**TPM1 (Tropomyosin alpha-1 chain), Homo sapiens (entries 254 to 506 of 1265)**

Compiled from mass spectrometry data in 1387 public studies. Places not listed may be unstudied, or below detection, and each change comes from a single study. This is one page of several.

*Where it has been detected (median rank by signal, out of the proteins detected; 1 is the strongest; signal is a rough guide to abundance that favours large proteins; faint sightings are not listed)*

  BJ-5ta cells; #420 of 6400 (1 study)
  A549-ACE2 cells (Homo sapiens with Severe acute respiratory syndrome-related coronavirus); #400 of 5700 (1 study)
  cardiac fibroblasts; #300 of 3200 (2 studies, 130 to 480)
  A549-ACE2 cells; #400 of 5700 (3 studies, 120 to 920)
  A549-ACE2 cells (Homo sapiens with Severe acute respiratory syndrome coronavirus 2); #400 of 5700 (3 studies, 80 to 840)
  iPSC-derived podocytes; #320 of 3400 (1 study)
  A549 cells (Homo sapiens with Severe acute respiratory syndrome coronavirus 2); #350 of 4100 (4 studies, 180 to 1800)
  kidney; #290 of 2700 (8 studies, middle half 210 to 580)
  tonsil; #330 of 3600 (2 studies, 67 to 600)
  outer annulus fibrosus; #220 of 1500 (1 study)
  umbilical vein endothelial cells; #360 of 4100 (6 studies, 31 to 1500)
  ACH-3P cells; #280 of 2600 (1 study)
  paraganglioma; #330 of 3500 (1 study)
  cytotrophoblast progenitor cells; #310 of 2900 (1 study)
  PEO1 cells; #450 of 6300 (1 study)
  osteosarcoma cells; #480 of 7100 (1 study)
  meningioma; #230 of 1600 (2 studies, 180 to 270)
  SKOV3-IP1 cells; #460 of 6300 (1 study)
  keratinocytes; #370 of 4100 (6 studies, 33 to 2600)
  LX-2 cells; #500 of 7300 (2 studies, 450 to 540)
  A549 cells (Homo sapiens with Human adenovirus C serotype 5); #440 of 5600 (1 study)
  arterial media; #150 of 670 (1 study)
  craniopharyngioma; #430 of 5300 (1 study)
  2-cell embryo; #460 of 6100 (1 study)
  U251 cells; #440 of 5400 (3 studies, 250 to 1700)
  glioma stem cells; #500 of 7000 (3 studies, 430 to 1200)
  LS1034 cells; #530 of 7900 (1 study)
  coronary artery endothelial cells; #380 of 3900 (4 studies, 160 to 840)
  OVCAR-8 cells; #470 of 6000 (3 studies, 260 to 560)
  H1792 cells; #320 of 2900 (1 study)
  Caki-1 cells; #280 of 2200 (3 studies, 260 to 710)
  Purkinje cells; #350 of 3400 (1 study)
  urinary bladder; #340 of 3100 (2 studies, 13 to 680)
  skin; #340 of 2900 (13 studies, middle half 210 to 600)
  H4 cells; #460 of 5100 (1 study)
  germinal vesicle oocytes; #500 of 6000 (1 study)
  glioblastoma cells; #520 of 6400 (5 studies, 45 to 790)
  IMR-90 cells; #560 of 7500 (1 study)
  SNU-475 cells; #210 of 1000 (1 study)
  cholangiocytes; #560 of 7500 (1 study)
  maternal-fetal contact region; #230 of 1200 (1 study)
  SW1990 cells; #550 of 7000 (1 study)
  neural retina; #190 of 810 (1 study)
  Calu-3 cells; #580 of 7400 (2 studies, 380 to 770)
  MRC-5 cells; #400 of 3500 (3 studies, 310 to 990)
  NLF cells; #410 of 3600 (1 study)
  HFE145 cells; #330 of 2400 (1 study)
  thyroid gland; #440 of 4100 (2 studies, 300 to 570)
  H9 embryonic stem cells; #460 of 4600 (1 study)
  subcutaneous adipose tissue; #380 of 3100 (4 studies, 54 to 460)
  HK-2 cells; #470 of 4600 (2 studies, 390 to 550)
  prefrontal cortex; #490 of 5100 (2 studies, 250 to 740)
  glomerulus; #280 of 1600 (6 studies, 170 to 600)
  A1847 cells; #460 of 4400 (1 study)
  HUVEC; #550 of 6000 (7 studies, 59 to 1600)
  blood outgrowth endothelial cells; #640 of 8300 (1 study)
  NT2-D1 cells; #500 of 4800 (1 study)
  786-O cells; #310 of 1900 (2 studies, 63 to 560)
  entorhinal cortex; #500 of 4800 (1 study)
  SK-MEL-2 cells; #580 of 6600 (1 study)
  PNT1A cells; #530 of 5300 (1 study)
  sural nerve; #220 of 920 (1 study)
  adrenal medulla; #360 of 2400 (1 study)
  mature scar; #280 of 1400 (1 study)
  embryo; #260 of 1200 (1 study)
  pancreatic islets; #510 of 4700 (3 studies, 130 to 1900)
  breast tumor; #420 of 3200 (9 studies, middle half 170 to 550)
  NCI-H2030 cells; #560 of 5600 (2 studies, 360 to 760)
  intrahepatic cholangiocarcinoma cell lines; #390 of 2700 (1 study)
  articular cartilage; #460 of 3800 (2 studies, 140 to 780)
  SK-OV-3 cells; #470 of 3900 (5 studies, 270 to 2100)
  NCI-H292 cells; #590 of 6000 (1 study)
  CFPAC-1 cells; #360 of 2200 (2 studies, 210 to 510)
  hepatocyte spheroids; #430 of 3200 (3 studies, 200 to 890)
  T47D cells; #500 of 4300 (8 studies, middle half 230 to 700)
  BEAS-2B cells; #560 of 5100 (2 studies, 190 to 920)
  endothelial colony forming cells; #710 of 8300 (1 study)
  oral squamous cell carcinoma; #530 of 4600 (1 study)
  pheochromocytoma cells; #480 of 3600 (1 study)
  amniotic fluid cells; #380 of 2200 (2 studies, 200 to 560)
  KM12C cells; #670 of 6800 (1 study)
  iPSC-derived astrocytes; #680 of 6800 (4 studies, 40 to 1700)
  epidermis of skin equivalent; #500 of 3700 (1 study)
  HCC38 cells; #260 of 960 (1 study)
  HGEK-16 gingival keratinocytes; #460 of 3100 (1 study)
  SK-BR-3 cells; #620 of 5600 (3 studies, 180 to 3500)
  naive pluripotent stem cells; #550 of 4300 (1 study)
  MDA-MB-468 cells; #620 of 5600 (5 studies, 110 to 1700)
  feces (microbial community with Homo sapiens); #110 of 180 (1 study)
  inner limiting membrane; #220 of 670 (1 study)
  glioblastoma stem cells; #450 of 2900 (2 studies, 410 to 500)
  VL-17A cells; #660 of 6100 (1 study)
  amygdala; #350 of 1700 (1 study)
  HSC-6 cells; #480 of 3200 (1 study)
  T-REx-293 cells; #800 of 8900 (1 study)
  substantia nigra; #480 of 3200 (4 studies, 280 to 640)
  Calu-3 cells (Homo sapiens with Severe acute respiratory syndrome coronavirus 2); #730 of 7400 (4 studies, 300 to 1400)
  spinal cord; #240 of 820 (1 study)
  limbal epithelial stem cells; #550 of 4100 (1 study)
  frontal cortex; #510 of 3500 (6 studies, 230 to 760)
  SU-DIPGXIII cells; #440 of 2600 (1 study)
  melanoma tumor; #450 of 2700 (1 study)
  midbrain organoids; #690 of 6300 (1 study)
  intestinal organoid monolayers (Homo sapiens with microbial community); #690 of 6300 (1 study)
  testis; #660 of 5700 (1 study)
  bone marrow plasma cells; #580 of 4400 (2 studies, 540 to 630)
  HEK293A cells; #580 of 4400 (1 study)
  EA.hy926 cells; #790 of 7900 (2 studies, 370 to 1200)
  BT-549 cells; #680 of 5900 (4 studies, 140 to 1800)
  lung adenocarcinoma cells; #750 of 7100 (2 studies, 660 to 840)
  liver endothelial cells; #820 of 8400 (1 study)
  HGEK-16 gingival keratinocytes (Homo sapiens with Aggregatibacter actinomycetemcomitans); #510 of 3300 (1 study)
  HGEK-16 gingival keratinocytes (Homo sapiens with Aggregatibacter aphrophilus with Aggregatibacter actinomycetemcomitans); #520 of 3300 (1 study)
  lens; #280 of 980 (1 study)
  T24 cells; #700 of 6100 (2 studies, 250 to 1200)
  thrombus; #380 of 1800 (2 studies, 190 to 570)
  HCT-15 cells; #700 of 5900 (2 studies, 430 to 960)
  kidney organoids; #560 of 3800 (2 studies, 530 to 600)
  MCF7-TR cells; #330 of 1300 (1 study)
  cerebral cortex; #630 of 4600 (6 studies, 130 to 2000)
  SNU-387 cells; #730 of 6300 (2 studies, 270 to 1200)
  inner foreskin; #220 of 580 (1 study)
  outer foreskin; #230 of 600 (1 study)
  ovarian tumor; #790 of 7300 (3 studies, 180 to 840)
  HGEK-16 gingival keratinocytes (Homo sapiens with Aggregatibacter aphrophilus); #530 of 3300 (1 study)
  Ishikawa cells; #680 of 5400 (2 studies, 480 to 880)
  enteroids; #740 of 6300 (1 study)
  alveolar type 2 epithelial cells; #480 of 2600 (1 study)
  NB1 cells; #860 of 8300 (2 studies, 550 to 1200)
  colon organoids; #540 of 3300 (3 studies, 330 to 1900)
  pancreatic cancer cell lines; #560 of 3500 (1 study)
  HaCaT cells (Homo sapiens with Human alphaherpesvirus 1); #710 of 5800 (1 study)
  PANC-1 cells; #690 of 5300 (9 studies, middle half 260 to 970)
  MCF7 cells; #650 of 4600 (27 studies, middle half 320 to 1100)
  1BR3-hTERT cells; #820 of 7400 (1 study)
  Capan-2 cells; #570 of 3600 (2 studies, 110 to 1000)
  OMM2.5 cells; #560 of 3400 (1 study)
  amnion; #450 of 2100 (1 study)
  HAP1 cells; #820 of 7100 (11 studies, middle half 270 to 1200)
  SUM159PT cells; #730 of 5600 (6 studies, 150 to 940)
  NBL-S cells; #610 of 3900 (1 study)
  intestine; #480 of 2400 (2 studies, 5 to 950)
  H1688 cells; #460 of 2200 (1 study)
  kidney cortex; #780 of 6200 (1 study)
  brainstem; #630 of 4000 (1 study)
  ascending colon; #480 of 2300 (1 study)
  HFF-1 cells (Homo sapiens with Human betaherpesvirus 5); #710 of 5100 (1 study)
  differentiated neurons; #570 of 3200 (1 study)
  melanoma; #870 of 7300 (3 studies, 250 to 2600)
  NP/inner annulus fibrosus; #320 of 990 (1 study)
  lung tumor; #700 of 4700 (5 studies, 66 to 790)
  JSQ-3 cells; #580 of 3300 (1 study)
  liver; #700 of 4700 (20 studies, middle half 430 to 1300)
  Flp-In T-REx 293 cells; #940 of 8300 (1 study)
  stool; #200 of 370 (1 study)
  dermal lymphatic endothelial cells; #710 of 4600 (1 study)
  HFFF-TERT fibroblasts (Homo sapiens with human cytomegalovirus); #790 of 5800 (1 study)
  dentate gyrus; #740 of 4900 (1 study)
  differentiated SH-SY5Y cells; #380 of 1300 (1 study)
  blood; #470 of 2000 (2 studies, 150 to 790)
  pancreatic stellate cells; #540 of 2600 (2 studies, 24 to 1100)
  trophectoderm stem cells; #580 of 3000 (1 study)
  KM12 cells; #880 of 6700 (1 study)
  SU.86.86 cells; #960 of 7900 (1 study)
  head and neck squamous cell carcinoma tumor; #1000 of 9200 (1 study)
  cerebral organoids; #810 of 5400 (9 studies, middle half 560 to 1000)
  aortic endothelial cells; #860 of 6100 (2 studies, 430 to 1300)
  cardiac endothelial cells; #1000 of 8400 (1 study)
  sweat; #340 of 940 (1 study)
  A549-hACE2 cells (Homo sapiens with Severe acute respiratory syndrome coronavirus 2); #910 of 6700 (1 study)
  IGROV1 cells; #800 of 5200 (1 study)
  BT-474 cells; #850 of 5800 (4 studies, 120 to 3700)
  ECRF24 cells; #640 of 3300 (1 study)
  H1299 cells; #960 of 7300 (3 studies, 590 to 1300)
  CHLA-266 cells; #590 of 2700 (1 study)
  MRC-5 cells (Homo sapiens with Simian adenovirus Y25 with Severe acute respiratory syndrome coronavirus 2); #870 of 5900 (1 study)
  giant cell tumor of bone cells; #960 of 7000 (1 study)
  GP2d cells; #910 of 6200 (1 study)
  endometrial organoids; #380 of 1100 (1 study)
  bile duct; #610 of 2800 (2 studies, 75 to 1100)
  bladder cancer cell lines; #820 of 4900 (1 study)
  WPMY-1 cells; #650 of 3100 (1 study)
  SW620 cells; #980 of 6800 (3 studies, 330 to 2100)
  H460 cells; #820 of 4800 (2 studies, 700 to 940)
  A549-hACE2 cells; #980 of 6700 (1 study)
  ovarian clear cell carcinoma cells; #930 of 6100 (1 study)
  cerebellum; #730 of 3700 (5 studies, 220 to 950)
  brain microvascular endothelial cells; #840 of 4900 (5 studies, 140 to 1100)
  epidermis; #420 of 1200 (2 studies, 150 to 690)
  OE19 cells; #690 of 3200 (1 study)
  SiHa cells; #460 of 1400 (1 study)
  NIH:OVCAR-3 cells; #860 of 4900 (1 study)
  retinal pigment epithelium; #1000 of 7100 (1 study)
  BJ fibroblasts; #620 of 2500 (1 study)
  red blood cells; #340 of 760 (5 studies, 6 to 390)
  inner annulus fibrosus; #390 of 970 (1 study)
  abdominal aorta; #300 of 600 (1 study)
  tubulointerstitium; #450 of 1300 (1 study)
  olfactory neuroepithelial cells; #680 of 2900 (1 study)
  intermediate monocytes; #800 of 4100 (1 study)
  HPDE cells; #630 of 2500 (1 study)
  HPAF-II cells; #780 of 3800 (2 studies, 210 to 1300)
  lung alveoli; #520 of 1700 (1 study)
  adipocytes; #780 of 3700 (2 studies, 540 to 1000)
  exocrine pancreas; #970 of 5800 (2 studies, 380 to 1600)
  SNU-423 cells; #1000 of 6600 (1 study)
  liver spheroids; #780 of 3700 (2 studies, 560 to 1000)
  olfactory bulb; #710 of 3000 (2 studies, 600 to 820)
  MDA-MB-436 cells; #520 of 1600 (1 study)
  BE(2)-C cells; #950 of 5400 (2 studies, 630 to 1300)
  drain fluid; #500 of 1500 (1 study)
  leukocytes; #390 of 880 (1 study)
  C-33 A cells; #480 of 1400 (1 study)
  blood plasma; #440 of 1100 (2 studies, 350 to 530)
  Caco-2 cells; #960 of 5200 (5 studies, 350 to 1900)
  Burkitt lymphoma tumor; #930 of 4900 (1 study)
  iPSC-derived neurons; #1100 of 6900 (5 studies, 710 to 3300)
  honeycomb cyst airway; #790 of 3500 (1 study)
  skull bone marrow; #880 of 4300 (1 study)
  skeletal muscle organoids; #410 of 920 (1 study)
  subplate; #390 of 830 (1 study)
  embryonic stem cells; #1200 of 7100 (6 studies, 410 to 4700)
  breast lobules; #410 of 900 (1 study)
  sonicate fluid; #720 of 2700 (1 study)
  choroid plexus organoids; #1100 of 6300 (1 study)
  RERF-LC-KJ cells; #790 of 3300 (1 study)
  saliva; #460 of 1100 (2 studies, 440 to 480)
  U-87 MG cells; #1000 of 5200 (4 studies, 870 to 1400)
  chorionic villi; #540 of 1500 (1 study)
  fibroblasts (Homo sapiens with Human betaherpesvirus 5); #1200 of 6900 (1 study)
  LGG275 astrocytoma cells; #1000 of 5300 (1 study)
  brainstem organoids; #760 of 3000 (1 study)
  EGI-1 cells; #1100 of 5800 (1 study)
  HT-1080 cells; #1100 of 6600 (4 studies, 410 to 4800)
  high-grade glioma; #820 of 3500 (2 studies, 720 to 930)
  aortic smooth muscle cells; #1000 of 5300 (1 study)
  brain; #970 of 4700 (5 studies, 260 to 1400)
  kidney tubules; #1000 of 5000 (1 study)
  HCA2 fibroblasts; #640 of 2000 (1 study)
  white matter; #730 of 2600 (5 studies, 320 to 1100)
  dermal interstitial fluid; #520 of 1300 (1 study)
  pancreatic duct-like organoids; #1000 of 5200 (2 studies, 320 to 1800)
  BT-20 cells; #1100 of 6000 (2 studies, 620 to 1600)
  cerebellar cortex; #490 of 1100 (2 studies, 460 to 520)
  Caki-2 cells; #830 of 3300 (1 study)
  primary hepatocytes; #1000 of 4900 (3 studies, 770 to 3600)
  rectal cancer; #920 of 4000 (1 study)
  A2780 cells; #1100 of 6100 (4 studies, 750 to 2900)
  ReN-derived astrocytes; #700 of 2300 (1 study)
  cerebellar white matter; #440 of 890 (1 study)
  MCF10A cells; #1100 of 6000 (8 studies, middle half 1000 to 2000)
  hepatocytes; #880 of 3500 (7 studies, 540 to 1600)
  nucleus pulposus; #430 of 830 (1 study)